Title: PCCA – propionyl CoA carboxylase, alpha polypeptide in Equus caballus

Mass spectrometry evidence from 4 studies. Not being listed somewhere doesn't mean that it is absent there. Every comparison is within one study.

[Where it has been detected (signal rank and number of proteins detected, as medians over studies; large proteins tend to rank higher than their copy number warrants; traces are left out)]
• left ventricle | #360 of 3600 (2 studies, 270 to 440)
• right ventricle | #470 of 4600 (1 study)
• right atrium | #450 of 3900 (2 studies, 350 to 540)
• left atrium | #440 of 3100 (3 studies, 390 to 500)
• deep digital flexor tendon | #2400 of 3900 (1 study)
• common digital extensor tendon | #2400 of 3800 (1 study)
• superficial digital flexor tendon | #2700 of 4600 (1 study)